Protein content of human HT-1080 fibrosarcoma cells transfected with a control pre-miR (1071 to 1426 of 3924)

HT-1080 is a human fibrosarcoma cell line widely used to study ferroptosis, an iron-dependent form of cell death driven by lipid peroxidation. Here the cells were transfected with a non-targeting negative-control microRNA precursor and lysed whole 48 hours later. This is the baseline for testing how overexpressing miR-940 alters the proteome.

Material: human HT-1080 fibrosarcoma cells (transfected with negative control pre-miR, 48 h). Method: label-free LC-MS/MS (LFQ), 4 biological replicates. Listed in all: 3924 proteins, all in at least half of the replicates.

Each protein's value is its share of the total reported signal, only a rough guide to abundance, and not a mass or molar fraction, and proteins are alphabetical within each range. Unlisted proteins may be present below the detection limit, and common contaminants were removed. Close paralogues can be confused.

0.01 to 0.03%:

| gene | name |
| --- | --- |
| ABCF2 | ATP-binding cassette sub-family F member 2 |
| ACADVL | Very long-chain specific acyl-CoA dehydrogenase, mitochondrial |
| ACIN1 | Apoptotic chromatin condensation inducer in the nucleus |
| ACSL4 | Long-chain-fatty-acid--CoA ligase 4 |
| ACTR1B | Beta-centractin |
| ADRM1 | Proteasomal ubiquitin receptor ADRM1 |
| ALDH18A1 | Delta-1-pyrroline-5-carboxylate synthase |
| ANKRD17 | Ankyrin repeat domain-containing protein 17 |
| ANXA4 | Annexin A4 |
| APEH | Acylamino-acid-releasing enzyme |
| ARF6 | ADP-ribosylation factor 6 |
| ARL1 | ADP-ribosylation factor-like protein 1 |
| ARL6IP5 | PRA1 family protein 3 |
| ARL8B/ARL8A | ADP-ribosylation factor-like protein 8B |
| ARPC1A | Actin-related protein 2/3 complex subunit 1A |
| ARPC5L | Actin-related protein 2/3 complex subunit 5-like protein |
| ASCC3 | Activating signal cointegrator 1 complex subunit 3 |
| ATAD3A | ATPase family AAA domain-containing protein 3A |
| ATAD3B | ATPase family AAA domain-containing protein 3B |
| ATG3 | Ubiquitin-like-conjugating enzyme ATG3 |
| ATP5F1EP2/ATP5F1E | ATP synthase subunit epsilon-like protein, mitochondrial |
| ATP6AP2 | Renin receptor |
| ATP6V1E1 | V-type proton ATPase subunit E 1 |
| ATP6V1G1 | V-type proton ATPase subunit G 1 |
| ATXN2L | Ataxin-2-like protein |
| BAG6 | Large proline-rich protein BAG6 |
| BAIAP2L1 | BAR/IMD domain-containing adapter protein 2-like 1 |
| BCAT1 | Branched-chain-amino-acid aminotransferase, cytosolic |
| BCLAF1 | Bcl-2-associated transcription factor 1 |
| BLMH | Bleomycin hydrolase |
| BOP1 | Ribosome biogenesis protein BOP1 |
| BPNT2 | Golgi-resident adenosine 3',5'-bisphosphate 3'-phosphatase |
| C19orf53 | Leydig cell tumor 10 kDa protein homolog |
| CAPG | Macrophage-capping protein |
| CASP3 | Caspase-3 |
| CAST | Calpastatin |
| CCAR2 | Cell cycle and apoptosis regulator protein 2 |
| CCDC43 | Coiled-coil domain-containing protein 43 |
| CCDC47 | PAT complex subunit CCDC47 |
| CCNDBP1 | Cyclin-D1-binding protein 1 |
| CDK6 | Cyclin-dependent kinase 6 |
| CENPB | Major centromere autoantigen B |
| CEP170 | Centrosomal protein of 170 kDa |
| CHD4 | Chromodomain-helicase-DNA-binding protein 4 |
| CHERP | Calcium homeostasis endoplasmic reticulum protein |
| CHMP4B | Charged multivesicular body protein 4b |
| CHP1 | Calcineurin B homologous protein 1 |
| CLINT1 | Clathrin interactor 1 |
| CLPTM1 | Putative lipid scramblase CLPTM1 |
| CLUH | Clustered mitochondria protein homolog |
| COPS4 | COP9 signalosome complex subunit 4 |
| COPS5 | COP9 signalosome complex subunit 5 |
| COPS6 | COP9 signalosome complex subunit 6 |
| COX6C | Cytochrome c oxidase subunit 6C |
| CPPED1 | Serine/threonine-protein phosphatase CPPED1 |
| CPSF7 | Cleavage and polyadenylation specificity factor subunit 7 |
| CRIP2 | Cysteine-rich protein 2 |
| CRYZ | Quinone oxidoreductase |
| CSNK1A1/CSNK1A1L | Casein kinase I isoform alpha |
| CTBP1 | C-terminal-binding protein 1 |
| CTBP2 | C-terminal-binding protein 2 |
| CTNNA1 | Catenin alpha-1 |
| CTNND1 | Catenin delta-1 |
| CTSA | Lysosomal protective protein |
| CUL2 | Cullin-2 |
| CYRIB | CYFIP-related Rac1 interactor B |
| DCUN1D1 | DCN1-like protein 1 |
| DDT/DDTL | D-dopachrome decarboxylase |
| DDX23 | Probable ATP-dependent RNA helicase DDX23 |
| DDX42 | ATP-dependent RNA helicase DDX42 |
| DDX46 | Probable ATP-dependent RNA helicase DDX46 |
| DENR | Density-regulated protein |
| DHCR7 | 7-dehydrocholesterol reductase |
| DHX16 | Pre-mRNA-splicing factor ATP-dependent RNA helicase DHX16 |
| DHX36 | ATP-dependent DNA/RNA helicase DHX36 |
| DIAPH1 | Protein diaphanous homolog 1 |
| DIS3 | Exosome complex exonuclease RRP44 |
| DKC1 | H/ACA ribonucleoprotein complex subunit DKC1 |
| DLD | Dihydrolipoyl dehydrogenase, mitochondrial |
| DNAJB11 | DnaJ homolog subfamily B member 11 |
| DNAJB6 | DnaJ homolog subfamily B member 6 |
| DNAJC7 | DnaJ homolog subfamily C member 7 |
| DNAJC9 | DnaJ homolog subfamily C member 9 |
| DNM1L | Dynamin-1-like protein |
| DPM1 | Dolichol-phosphate mannosyltransferase subunit 1 |
| DPP3 | Dipeptidyl peptidase 3 |
| DR1 | Protein Dr1 |
| DRG1 | Developmentally-regulated GTP-binding protein 1 |
| DSP | Desmoplakin |
| DTD1 | D-aminoacyl-tRNA deacylase 1 |
| DYNC1LI2 | Cytoplasmic dynein 1 light intermediate chain 2 |
| EBNA1BP2 | Probable rRNA-processing protein EBP2 |
| ECHS1 | Enoyl-CoA hydratase, mitochondrial |
| EDC4 | Enhancer of mRNA-decapping protein 4 |
| EED | Polycomb protein EED |
| EIF2B1 | Translation initiation factor eIF2B subunit alpha |
| EIF2B2 | Translation initiation factor eIF2B subunit beta |
| EIF2D | Eukaryotic translation initiation factor 2D |
| ELOB | Elongin-B |
| EPB41L2 | Band 4.1-like protein 2 |
| ERGIC1 | Endoplasmic reticulum-Golgi intermediate compartment protein 1 |
| ERLEC1 | Endoplasmic reticulum lectin 1 |
| ERP44 | Endoplasmic reticulum resident protein 44 |
| ETFA | Electron transfer flavoprotein subunit alpha, mitochondrial |
| FABP5 | Fatty acid-binding protein 5 |
| FADS2 | Acyl-CoA 6-desaturase |
| FAHD1 | Oxaloacetate tautomerase FAHD1, mitochondrial |
| FAM114A2 | Protein FAM114A2 |
| FAM162A | Protein FAM162A |
| FAM3C | Protein FAM3C |
| FASTKD5 | FAST kinase domain-containing protein 5, mitochondrial |
| FERMT2 | Fermitin family homolog 2 |
| FHIP2B | FHF complex subunit HOOK-interacting protein 2B |
| FKBP2 | Peptidyl-prolyl cis-trans isomerase FKBP2 |
| GALNT2 | Polypeptide N-acetylgalactosaminyltransferase 2 |
| GCLM | Glutamate--cysteine ligase regulatory subunit |
| GFM1 | Elongation factor G, mitochondrial |
| GFPT1 | Glutamine--fructose-6-phosphate aminotransferase [isomerizing] 1 |
| GLA | Alpha-galactosidase A |
| GNL3 | Guanine nucleotide-binding protein-like 3 |
| GNPDA2 | Glucosamine-6-phosphate deaminase 2 |
| GOLGB1 | Golgin subfamily B member 1 |
| GRB2 | Growth factor receptor-bound protein 2 |
| GRHPR | Glyoxylate reductase/hydroxypyruvate reductase |
| GSN | Gelsolin |
| GSS | Glutathione synthetase |
| GSTM3 | Glutathione S-transferase Mu 3 |
| GTF2I | General transcription factor II-I |
| H2AC20/H2AC18 | Histone H2A type 2-C |
| HACD3 | Very-long-chain (3R)-3-hydroxyacyl-CoA dehydratase 3 |
| HAT1 | Histone acetyltransferase type B catalytic subunit |
| HBS1L | HBS1-like protein |
| HCFC1 | Host cell factor 1 |
| HCLS1 | Hematopoietic lineage cell-specific protein |
| HEXIM1 | Protein HEXIM1 |
| HINT1 | Adenosine 5'-monophosphoramidase HINT1 |
| HMGN1 | Non-histone chromosomal protein HMG-14 |
| HNRNPH2 | Heterogeneous nuclear ribonucleoprotein H2 |
| HP1BP3 | Heterochromatin protein 1-binding protein 3 |
| HSD17B10 | 3-hydroxyacyl-CoA dehydrogenase type-2 |
| HSD17B4 | Peroxisomal multifunctional enzyme type 2 |
| IGF2BP1 | Insulin-like growth factor 2 mRNA-binding protein 1 |
| IK | Protein Red |
| IKBIP | Inhibitor of nuclear factor kappa-B kinase-interacting protein |
| INF2 | Inverted formin-2 |
| IPO4 | Importin-4 |
| IST1 | IST1 homolog |
| ITGA6 | Integrin alpha-6 |
| ITPA | Inosine triphosphate pyrophosphatase |
| KDELR1 | ER lumen protein-retaining receptor 1 |
| KLC1 | Kinesin light chain 1 |
| KPNA1 | Importin subunit alpha-5 |
| LAMP2 | Lysosome-associated membrane glycoprotein 2 |
| LANCL1 | Glutathione S-transferase LANCL1 |
| LARP1 | La-related protein 1 |
| LBR | Delta(14)-sterol reductase LBR |
| LIMS1 | LIM and senescent cell antigen-like-containing domain protein 1 |
| LONP1 | Lon protease homolog, mitochondrial |
| LRRC47 | Leucine-rich repeat-containing protein 47 |
| LRRFIP1 | Leucine-rich repeat flightless-interacting protein 1 |
| LSM2 | U6 snRNA-associated Sm-like protein LSm2 |
| LSM4 | U6 snRNA-associated Sm-like protein LSm4 |
| LUC7L | Putative RNA-binding protein Luc7-like 1 |
| MAD2L1 | Mitotic spindle assembly checkpoint protein MAD2A |
| MANF | Mesencephalic astrocyte-derived neurotrophic factor |
| MAP2K1 | Dual specificity mitogen-activated protein kinase kinase 1 |
| MARCKSL1 | MARCKS-related protein |
| ME2 | NAD-dependent malic enzyme, mitochondrial |
| MESD | LRP chaperone MESD |
| MGST3 | Glutathione S-transferase 3, mitochondrial |
| MKI67 | Proliferation marker protein Ki-67 |
| MLEC | Malectin |
| MOB1A/MOB1B | MOB kinase activator 1A |
| MPRIP | Myosin phosphatase Rho-interacting protein |
| MPST | 3-mercaptopyruvate sulfurtransferase |
| MRPS22 | Small ribosomal subunit protein mS22 |
| MSMO1 | Methylsterol monooxygenase 1 |
| MYCBP | c-Myc-binding protein |
| MYG1 | MYG1 exonuclease |
| MYO1C | Unconventional myosin-Ic |
| NAGK | N-acetyl-D-glucosamine kinase |
| NCBP1 | Nuclear cap-binding protein subunit 1 |
| NDRG1 | Protein NDRG1 |
| NDUFB10 | NADH dehydrogenase [ubiquinone] 1 beta subcomplex subunit 10 |
| NIFK | MKI67 FHA domain-interacting nucleolar phosphoprotein |
| NIPBL | Nipped-B-like protein |
| NIT2 | Omega-amidase NIT2 |
| NMD3 | 60S ribosomal export protein NMD3 |
| NMT1 | Glycylpeptide N-tetradecanoyltransferase 1 |
| NOC2L | Nucleolar complex protein 2 homolog |
| NOP2 | 28S rRNA (cytosine(4447)-C(5))-methyltransferase |
| NPC2 | NPC intracellular cholesterol transporter 2 |
| NPLOC4 | Nuclear protein localization protein 4 homolog |
| NPM3 | Nucleoplasmin-3 |
| NPTN | Neuroplastin |
| NSFL1C | NSFL1 cofactor p47 |
| NUCB2 | Nucleobindin-2 |
| NUDCD1 | NudC domain-containing protein 1 |
| NUMA1 | Nuclear mitotic apparatus protein 1 |
| NUP214 | Nuclear pore complex protein Nup214 |
| NUP50 | Nuclear pore complex protein Nup50 |
| NUP93 | Nuclear pore complex protein Nup93 |
| OCIAD1 | OCIA domain-containing protein 1 |
| OCIAD2 | OCIA domain-containing protein 2 |
| PAPSS1 | Bifunctional 3'-phosphoadenosine 5'-phosphosulfate synthase 1 |
| PBK | Lymphokine-activated killer T-cell-originated protein kinase |
| PDCD11 | Protein RRP5 homolog |
| PDHA1 | Pyruvate dehydrogenase E1 component subunit alpha, somatic form, mitochondrial |
| PDHB | Pyruvate dehydrogenase E1 component subunit beta, mitochondrial |
| PDLIM5 | PDZ and LIM domain protein 5 |
| PES1 | Pescadillo homolog |
| PFDN6 | Prefoldin subunit 6 |
| PGLS | 6-phosphogluconolactonase |
| PGRMC2 | Membrane-associated progesterone receptor component 2 |
| PICALM | Phosphatidylinositol-binding clathrin assembly protein |
| PLAA | Phospholipase A-2-activating protein |
| PLOD3 | Multifunctional procollagen lysine hydroxylase and glycosyltransferase LH3 |
| PMPCA | Mitochondrial-processing peptidase subunit alpha |
| PMPCB | Mitochondrial-processing peptidase subunit beta |
| PMVK | Phosphomevalonate kinase |
| PNKD | Probable thioesterase PNKD |
| PNN | Pinin |
| PODXL | Podocalyxin |
| POFUT1 | GDP-fucose protein O-fucosyltransferase 1 |
| POLDIP2 | Polymerase delta-interacting protein 2 |
| PON2 | Serum paraoxonase/arylesterase 2 |
| PPID | Peptidyl-prolyl cis-trans isomerase D |
| PPIL1 | Peptidyl-prolyl cis-trans isomerase-like 1 |
| PPP5C | Serine/threonine-protein phosphatase 5 |
| PPT1 | Palmitoyl-protein thioesterase 1 |
| PRDX4 | Peroxiredoxin-4 |
| PREP | Prolyl endopeptidase |
| PRKAR1A | cAMP-dependent protein kinase type I-alpha regulatory subunit |
| PRKAR2A | cAMP-dependent protein kinase type II-alpha regulatory subunit |
| PRKRA | Interferon-inducible double-stranded RNA-dependent protein kinase activator A |
| PRNP | Major prion protein |
| PRPF31 | U4/U6 small nuclear ribonucleoprotein Prp31 |
| PRPS1 | Ribose-phosphate pyrophosphokinase 1 |
| PTPN11 | Tyrosine-protein phosphatase non-receptor type 11 |
| PXN | Paxillin |
| QDPR | Dihydropteridine reductase |
| RAB5A | Ras-related protein Rab-5A |
| RAB8A | Ras-related protein Rab-8A |
| RABGGTB | Geranylgeranyl transferase type-2 subunit beta |
| RASA1 | Ras GTPase-activating protein 1 |
| RBM25 | RNA-binding protein 25 |
| RBM4/RBM4B | RNA-binding protein 4 |
| RBM42 | RNA-binding protein 42 |
| REXO2 | Oligoribonuclease, mitochondrial |
| RFC3 | Replication factor C subunit 3 |
| RFC5 | Replication factor C subunit 5 |
| RHOG | Rho-related GTP-binding protein RhoG |
| RNPEP | Aminopeptidase B |
| RPA1 | Replication protein A 70 kDa DNA-binding subunit |
| RRM1 | Ribonucleoside-diphosphate reductase large subunit |
| RRP7A | Ribosomal RNA-processing protein 7 homolog A |
| RRS1 | Ribosome biogenesis regulatory protein homolog |
| RSL24D1 | Probable ribosome biogenesis protein RLP24 |
| S100A9 | Protein S100-A9 |
| SAFB | Scaffold attachment factor B1 |
| SAMM50 | Sorting and assembly machinery component 50 homolog |
| SCAMP3 | Secretory carrier-associated membrane protein 3 |
| SCRN1 | Secernin-1 |
| SDCBP | Syntenin-1 |
| SDHB | Succinate dehydrogenase [ubiquinone] iron-sulfur subunit, mitochondrial |
| SEC11A | Signal peptidase complex catalytic subunit SEC11A |
| SEC23IP | SEC23-interacting protein |
| SEC24C | Protein transport protein Sec24C |
| SEC31A | Protein transport protein Sec31A |
| SEC61G | Protein transport protein Sec61 subunit gamma |
| SEMA7A | Semaphorin-7A |
| SEPTIN9 | Septin-9 |
| SERPINB5 | Serpin B5 |
| SF3A2 | Splicing factor 3A subunit 2 |
| SFXN3 | Sideroflexin-3 |
| SH3GL1 | Endophilin-A2 |
| SLC25A11 | Mitochondrial 2-oxoglutarate/malate carrier protein |
| SLC25A13 | Electrogenic aspartate/glutamate antiporter SLC25A13, mitochondrial |
| SLC25A24 | Mitochondrial adenyl nucleotide antiporter SLC25A24 |
| SLC38A2 | Sodium-coupled neutral amino acid symporter 2 |
| SLC7A5 | Large neutral amino acids transporter small subunit 1 |
| SLIRP | SRA stem-loop-interacting RNA-binding protein, mitochondrial |
| SLK | STE20-like serine/threonine-protein kinase |
| SMC2 | Structural maintenance of chromosomes protein 2 |
| SMC3 | Structural maintenance of chromosomes protein 3 |
| SMC4 | Structural maintenance of chromosomes protein 4 |
| SMC5 | Structural maintenance of chromosomes protein 5 |
| SMU1 | WD40 repeat-containing protein SMU1 |
| SNRNP40 | U5 small nuclear ribonucleoprotein 40 kDa protein |
| SNW1 | SNW domain-containing protein 1 |
| SNX1 | Sorting nexin-1 |
| SOD1 | Superoxide dismutase [Cu-Zn] |
| SPARC | SPARC |
| SPATS2L | SPATS2-like protein |
| SPCS3 | Signal peptidase complex subunit 3 |
| SPG21 | Maspardin |
| SRI | Sorcin |
| SRP68 | Signal recognition particle subunit SRP68 |
| SRP72 | Signal recognition particle subunit SRP72 |
| SRRT | Serrate RNA effector molecule homolog |
| SRSF10/SRSF12 | Serine/arginine-rich splicing factor 10 |
| STAU1 | Double-stranded RNA-binding protein Staufen homolog 1 |
| SUCLG2 | Succinate--CoA ligase [GDP-forming] subunit beta, mitochondrial |
| SUGT1 | Protein SGT1 homolog |
| SUMO1/SUMO1P1 | Small ubiquitin-related modifier 1 |
| SYPL1 | Synaptophysin-like protein 1 |
| SYTL4 | Synaptotagmin-like protein 4 |
| TBCB | Tubulin-folding cofactor B |
| TBL1XR1 | F-box-like/WD repeat-containing protein TBL1XR1 |
| TCEA1 | Transcription elongation factor A protein 1 |
| TCOF1 | Treacle protein |
| TIAL1 | Nucleolysin TIAR |
| TIPRL | TIP41-like protein |
| TM9SF2 | Transmembrane 9 superfamily member 2 |
| TMOD3 | Tropomodulin-3 |
| TMPO | Lamina-associated polypeptide 2, isoform alpha |
| TNKS1BP1 | 182 kDa tankyrase-1-binding protein |
| TOMM5 | Mitochondrial import receptor subunit TOM5 homolog |
| TPR | Nucleoprotein TPR |
| TRIM23 | E3 ubiquitin-protein ligase TRIM23 |
| TRMT112 | Multifunctional methyltransferase subunit TRM112-like protein |
| TSFM | Elongation factor Ts, mitochondrial |
| TSNAX | Translin-associated protein X |
| TSPO | Translocator protein |
| TSR1 | Pre-rRNA-processing protein TSR1 homolog |
| TTN | Titin |
| TXNDC12 | Thioredoxin domain-containing protein 12 |
| TYMS | Thymidylate synthase |
| UBA6 | Ubiquitin-like modifier-activating enzyme 6 |
| UBE2H | Ubiquitin-conjugating enzyme E2 H |
| UBE2V1 | Ubiquitin-conjugating enzyme E2 variant 1 |
| UBTF | Nucleolar transcription factor 1 |
| UBXN1 | UBX domain-containing protein 1 |
| UCHL3 | Ubiquitin carboxyl-terminal hydrolase isozyme L3 |
| UPF1 | Regulator of nonsense transcripts 1 |
| UQCR10 | Cytochrome b-c1 complex subunit 9 |
| UQCRC2 | Cytochrome b-c1 complex subunit 2, mitochondrial |
| UQCRFS1/UQCRFS1P1 | Cytochrome b-c1 complex subunit Rieske, mitochondrial |
| UROD | Uroporphyrinogen decarboxylase |
| USP7 | Ubiquitin carboxyl-terminal hydrolase 7 |
| USP8 | Ubiquitin carboxyl-terminal hydrolase 8 |
| VPS26A | Vacuolar protein sorting-associated protein 26A |
| VPS29 | Vacuolar protein sorting-associated protein 29 |
| VTA1 | Vacuolar protein sorting-associated protein VTA1 homolog |
| WDR12 | Ribosome biogenesis protein WDR12 |
| WDR36 | WD repeat-containing protein 36 |
| WDR75 | WD repeat-containing protein 75 |
| WDR77 | Methylosome protein WDR77 |
| XPNPEP1 | Xaa-Pro aminopeptidase 1 |
| XPNPEP3 | Xaa-Pro aminopeptidase 3 |
| XPOT | Exportin-T |
| YKT6 | Synaptobrevin homolog YKT6 |
| ZC3H15 | Zinc finger CCCH domain-containing protein 15 |
| ZNF326 | DBIRD complex subunit ZNF326 |
| ZNF622 | Cytoplasmic 60S subunit biogenesis factor ZNF622 |
| ZW10 | Centromere/kinetochore protein zw10 homolog |